**Serine-threonine kinase receptor-associated protein (STRAP), Bos taurus [Q5E959]**

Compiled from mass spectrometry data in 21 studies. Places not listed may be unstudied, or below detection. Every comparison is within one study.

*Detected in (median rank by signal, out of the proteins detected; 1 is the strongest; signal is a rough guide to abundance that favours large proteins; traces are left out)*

* soft palate epithelial cells (Bos taurus with Foot-and-mouth disease virus)  rank 410 of 2400 (1 study)
* rumen epithelium  rank 480 of 3000 (1 study)
* MDBK cells (Bos taurus with Caprine alphaherpesvirus 1)  rank 500 of 3100 (1 study)
* myoblasts  rank 630 of 4800 (1 study)
* MDBK cells  rank 530 of 3100 (1 study)
* blastocyst  rank 520 of 2200 (2 studies, 470 to 560)
* corpus luteum  rank 520 of 1700 (1 study)
* testis  rank 850 of 4400 (1 study)
* arcuate nucleus  rank 840 of 4300 (1 study)
* submandibular gland  rank 750 of 3100 (1 study)
* oocytes  rank 410 of 840 (1 study)
* liver  rank 440 of 720 (1 study)
* kidney  rank 1300 of 5200 (1 study)
* skeletal muscle  rank 540 of 940 (1 study)
* granulosa cells  rank 1200 of 4100 (1 study)
* 4-6 cell embryo  rank 770 of 1600 (1 study)
* cumulus cells  rank 900 of 2100 (1 study)
* anterior pituitary  rank 1200 of 3800 (1 study)
* endometrial epithelial cells  rank 860 of 1700 (1 study)
* embryo  rank 870 of 1700 (1 study)
* 8-12 cell embryo  rank 1000 of 1600 (1 study)

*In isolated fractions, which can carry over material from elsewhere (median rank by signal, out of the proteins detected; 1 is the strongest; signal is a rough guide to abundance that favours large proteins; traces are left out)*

* oviduct, decellularized extracellular matrix  rank 660 of 2500 (1 study)

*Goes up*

* blastocyst vs 8-12 cell stage, in pools of 4 in vivo-developed embryos from Holstein donor cows: 4.4× (n=4)

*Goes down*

* estrous cycle day 8-12 vs day 5-7, in corpus luteum of German Fleckvieh dairy cows: 1.9× (n=8)
* conventional differentiation medium vs undifferentiated myoblasts in myoblast medium, in primary bovine myoblast lines derived from skeletal muscle and expanded in culture: 1.6× (n=2)

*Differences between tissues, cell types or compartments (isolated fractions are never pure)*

* endometrium vs oviduct, in Bos taurus decellularized extracellular matrix: 1.8× lower (n=10)
* outer cortex region 1 vs outer cortex region 2, in soluble fraction of lens cortex fiber cells from bovine lenses: 2.4× higher (n=4)